**Cer 18:0;O2/24:1**

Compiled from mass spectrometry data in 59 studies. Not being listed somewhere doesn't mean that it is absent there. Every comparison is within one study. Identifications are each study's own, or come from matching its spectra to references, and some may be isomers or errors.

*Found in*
* blood plasma (Homo sapiens)	9 studies
* liver (Mus musculus)	8 studies
* blood plasma (Mus musculus)	7 studies
* A549 cells (Homo sapiens)	2 studies
* blood serum (Mus musculus)	2 studies
* bone marrow-derived macrophages (Mus musculus)	2 studies
* cerebellum (Mus musculus)	2 studies
* medulla (Mus musculus)	2 studies
* midbrain (Mus musculus)	2 studies
* pons (Mus musculus)	2 studies
* thalamus (Mus musculus)	2 studies
* liver tumor (Mus musculus)	2 studies
* 17CM98 cells (Canis lupus familiaris)	1 study
* Abram cells (Canis lupus familiaris)	1 study
* Angus cells (Canis lupus familiaris)	1 study
* Bliley cells (Canis lupus familiaris)	1 study
* C2 cells (Canis lupus familiaris)	1 study
* CML6M cells (Canis lupus familiaris)	1 study
* CMT12 cells (Canis lupus familiaris)	1 study
* CMT27 cells (Canis lupus familiaris)	1 study
* CTAC cells (Canis lupus familiaris)	1 study
* D17 cells (Canis lupus familiaris)	1 study
* DH82 cells (Canis lupus familiaris)	1 study
* Den-HSA cells (Canis lupus familiaris)	1 study
* Gracie cells (Canis lupus familiaris)	1 study
* HMPOS cells (Canis lupus familiaris)	1 study
* Jones cells (Canis lupus familiaris)	1 study
* McKinley cells (Canis lupus familiaris)	1 study
* Nike cells (Canis lupus familiaris)	1 study
* OS24 cells (Canis lupus familiaris)	1 study
* OSA8 cells (Canis lupus familiaris)	1 study
* PARKS cells (Canis lupus familiaris)	1 study
* SB cells (Canis lupus familiaris)	1 study
* STSA-1 cells (Canis lupus familiaris)	1 study
* Tyler1 cells (Canis lupus familiaris)	1 study
* Tyler2 cells (Canis lupus familiaris)	1 study
* skeletal muscle (Danio rerio)	1 study
* liver (Homo sapiens)	1 study
* urine (Homo sapiens)	1 study
* dedifferentiated liposarcoma cells (Homo sapiens)	1 study
* melanoma xenograft tumor (Homo sapiens with Mus musculus)	1 study
* esophagus (Homo sapiens)	1 study
* bone (Homo sapiens)	1 study
* umbilical cord blood plasma (Homo sapiens)	1 study
* HCT116 spheroids (Homo sapiens)	1 study
* HT-29 spheroids (Homo sapiens)	1 study
* U2OS cells (Homo sapiens)	1 study
* MCF-7 cells (Homo sapiens)	1 study
* T-47D cells (Homo sapiens)	1 study
* feces (Homo sapiens)	1 study
* T3M4 cells (Homo sapiens)	1 study
* RCC4 cells (Homo sapiens)	1 study
* HT-1080 cells (Homo sapiens)	1 study
* brain (Mesocricetus auratus)	1 study
* brown adipose tissue (Mus musculus)	1 study
* small intestine (Mus musculus)	1 study
* heart (Mus musculus)	1 study
* RAW264.7 cells (Mus musculus)	1 study
* cerebral cortex (Mus musculus)	1 study
* hippocampus (Mus musculus)	1 study
* hypothalamus (Mus musculus)	1 study
* olfactory bulb (Mus musculus)	1 study
* basal ganglia (Mus musculus)	1 study
* blood serum (Mus musculus with Toxoplasma gondii)	1 study
* lung (Mus musculus)	1 study
* lung (Mus musculus with Mycobacterium tuberculosis)	1 study
* inguinal adipose tissue (Mus musculus)	1 study
* perigonadal adipose tissue (Mus musculus)	1 study
* retina (Mus musculus)	1 study
* choroid/RPE (Mus musculus)	1 study
* heart ventricle (Mus musculus)	1 study
* CD8+ T cells (Mus musculus)	1 study
* mPDAC1 cells (Mus musculus)	1 study
* pancreatic tumor cancer cells (Mus musculus)	1 study
* pancreatic cancer cells (Mus musculus)	1 study
* brain (Mus musculus)	1 study
* blood serum (Rattus norvegicus)	1 study
* blood plasma (Rattus norvegicus)	1 study
* lung (Rattus norvegicus)	1 study
* liver (Rattus norvegicus)	1 study

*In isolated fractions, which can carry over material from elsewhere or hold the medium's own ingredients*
* SH-SY5Y cells, endolysosomes (Homo sapiens)	1 study
* RAW264.7 cells, dense microsomes (Mus musculus)	1 study
* RAW264.7 cells, mitochondria (Mus musculus)	1 study
* RAW264.7 cells, nucleus (Mus musculus)	1 study
* RAW264.7 cells, plasma membrane (Mus musculus)	1 study
* heart, mitochondria (Mus musculus)	1 study
* skeletal muscle, mitochondria (Mus musculus)	1 study
* kidney cortex, mitochondria (Rattus norvegicus)	1 study

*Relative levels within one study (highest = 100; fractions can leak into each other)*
* Mus musculus: hypothalamus 100, midbrain 73, thalamus 73, pons 65, down to cerebellum 32

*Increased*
* 2 µM fumonisin B1 vs vehicle (0.1% DMSO), in human A549 lung cancer cells grown in 20% FBS with 13C-serine: 1.7x (n=3)
* lauric acid-rich diet vs normal chow, both with vehicle, in plasma of female mice with experimental autoimmune encephalomyelitis: 1.8x (n=9)
* high-fat diet vs chow diet, both with plain water, in serum of adult male C57BL/6 mice: 1.6x (n=11)
* TLR3 ligand (48 h) vs untreated, in bone marrow-derived macrophages from male C57BL/6J mice: 2.5x (n=4)
* TLR4 ligand (48 h) vs untreated, in bone marrow-derived macrophages from male C57BL/6J mice: 2.6x (n=4)
* TLR7 ligand (48 h) vs untreated, in bone marrow-derived macrophages from male C57BL/6J mice: 1.7x (n=4)
* TLR9 ligand (48 h) vs untreated, in bone marrow-derived macrophages from male C57BL/6J mice: 2x (n=4); this study has 3 more such comparisons
* TLR3 ligand (24 h) vs untreated, in bone marrow-derived macrophages differentiated in culture from C57BL/6J mice: 3.2x (n=4)
* TLR4 ligand (24 h) vs untreated, in bone marrow-derived macrophages differentiated in culture from C57BL/6J mice: 1.8x (n=4)
* TLR2 ligand (48 h) vs untreated, in bone marrow-derived macrophages differentiated in culture from C57BL/6J mice: 1.7x (n=4)
* TLR3 ligand (48 h) vs untreated, in bone marrow-derived macrophages differentiated in culture from C57BL/6J mice: 2.6x (n=4); this study has 3 more such comparisons
* TLR2 ligand (48 h) vs untreated, wild type, in bone marrow-derived macrophages from C57BL/6J mice: 1.9x (n=4)
* TLR3 ligand (48 h) vs untreated, wild type, in bone marrow-derived macrophages from C57BL/6J mice: 2.7x (n=3)
* TLR4 ligand (48 h) vs untreated, wild type, in bone marrow-derived macrophages from C57BL/6J mice: 2.4x (n=4)
* TLR3 ligand (48 h) vs untreated, TRIF knockout, in bone marrow-derived macrophages from C57BL/6J mice: 1.7x (n=4)
* TLR4 ligand (48 h) vs untreated, TRIF knockout, in bone marrow-derived macrophages from C57BL/6J mice: 1.7x (n=3)
* TLR3 ligand (48 h) vs untreated, in bone marrow-derived macrophages from C57BL/6J mice: 2.6x (n=4)
* TLR4 ligand (48 h) vs untreated, in bone marrow-derived macrophages from C57BL/6J mice: 2.1x (n=4)
* TLR7 ligand (48 h) vs untreated, in bone marrow-derived macrophages from C57BL/6J mice: 2.1x (n=4)
* TLR9 ligand (48 h) vs untreated, in bone marrow-derived macrophages from C57BL/6J mice: 1.9x (n=4)
* TLR4 ligand (48 h) vs untreated, in MyD88 knockout, in bone marrow-derived macrophages from C57BL/6J mice: 2.1x (n=4)
* interferon-beta vs untreated, in bone marrow-derived macrophages from C57BL/6J mice, wild-type: 1.5x (n=4)
* interferon-gamma vs untreated, in bone marrow-derived macrophages from C57BL/6J mice, wild-type: 1.8x (n=4)
* TLR3 ligand vs untreated, in bone marrow-derived macrophages from C57BL/6J mice, wild-type: 3x (n=4)
* TLR4 ligand vs untreated, in bone marrow-derived macrophages from C57BL/6J mice, wild-type: 2.7x (n=4); this study has 2 more such comparisons
* LPS plus IFNγ vs untreated, in bone marrow-derived macrophages from mice: 2.5x (n=4)
* atorvastatin (72 h) vs untreated, in patient-derived dedifferentiated liposarcoma cell lines: 1.8x (n=18)
* severe transverse aortic constriction vs sham surgery, in hearts (ventricles) of adult male FVB/N mice: 1.6x (n=5)
* infarct region 3 h after ischemia/reperfusion vs sham control, in left ventricle heart tissue of mice: 2x (n=6)
* infarct region 24 h after ischemia/reperfusion vs sham control, in left ventricle heart tissue of mice: 2.8x (n=6)
* infarct region 3 days after ischemia/reperfusion vs sham control, in left ventricle heart tissue of mice: 2.6x (n=6)
* border region 3 h after ischemia/reperfusion vs sham control, in left ventricle heart tissue of mice: 1.5x (n=6); this study has 2 more such comparisons
* tumor vs adjacent liver, high fat diet with diethylnitrosamine, in hepatocellular carcinoma tumor tissue of adult male C57BL/6N mice vs liver of adult male C57BL/6N mice: 2.5x (n=4)
* 4 weeks after Mycobacterium tuberculosis infection vs uninfected, in lung of adult female BALB/c mice: 1.6x (n=6)
* 12 weeks after Mycobacterium tuberculosis infection vs uninfected, in lung of adult female BALB/c mice: 2x (n=5)
* giredestrant plus palbociclib (7 days) vs DMSO, in human MCF-7 breast cancer cells: 1.7x (n=4)
* high cholesterol/high fat diet vs normal diet, both wild type, in thioglycollate-elicited peritoneal macrophages of male mice: 1.7x (n=9)
* high cholesterol/high fat diet vs normal diet, both Ldlr knockout, in thioglycollate-elicited peritoneal macrophages of male mice: 1.9x (n=9)
* Ldlr knockout vs wild type, both on high cholesterol/high fat diet, in thioglycollate-elicited peritoneal macrophages of male mice: 1.5x (n=9)

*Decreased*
* NRF2 Neh4,5 mutant vs luciferase construct, both with doxycycline, in human A549 lung cancer cells with doxycycline-inducible NRF2 shRNA and rescue construct: 1.5x (n=4)
* swim training (4 weeks) vs non-swimming, in blood plasma of adult male FVB/N mice: 1.6x (n=6)
* long-chain triglyceride ketogenic diet vs control diet, in plasma of mice bearing WM3311 human melanoma xenografts: 2.4x (n=10)
* myriocin vs no myriocin, both on cis-unsaturated high-fat diet, in plasma of Ldlr-/- mice fed a 60% high-fat diet for 16 weeks: 5.1x (n=5)
* myriocin vs no myriocin, both on trans-unsaturated high-fat diet, in plasma of Ldlr-/- mice fed a 60% high-fat diet for 16 weeks: 7.4x (n=5)
* myriocin vs no myriocin, both on cis unsaturated fat high-fat diet, in blood plasma of Ldlr-/- mice fed a high-fat diet: 2.1x (n=9)
* myriocin vs no myriocin, both on trans unsaturated fat high-fat diet, in blood plasma of Ldlr-/- mice fed a high-fat diet: 1.6x (n=10)
* Toxoplasma gondii infection (7 weeks) vs uninfected, in serum of adult male C57BL/6 mice 7 weeks after infection or mock infection: 1.7x (n=9)
* acetylated LDL preload vs untreated, in bone marrow-derived macrophages from male C57BL/6J mice: 1.6x (n=4)
* phosphoethanolamine (1 day) vs control medium, in activated OT-I CD8+ T cells from mice expanded in culture: 1.6x (n=5)
* serine/glycine-free vs control low fat diet, both with vehicle, in liver of adult male C57BL/6J mice: 1.7x (n=10)
* serine/glycine-free vs control high fat diet, both with vehicle, in liver of adult male C57BL/6J mice: 1.5x (n=10)
* alpha-eleostearic acid (50 uM, 24 h) vs vehicle, in TIFM, in mouse pancreatic ductal adenocarcinoma mPDAC1 cells cultured in tumor interstitial fluid medium (TIFM): 1.6x (n=3)
* alpha-eleostearic acid (50 uM, 24 h) vs vehicle, in TIFM plus arginine, in mouse pancreatic ductal adenocarcinoma mPDAC1 cells cultured in TIFM supplemented with arginine (1.149 mM): 1.7x (n=3)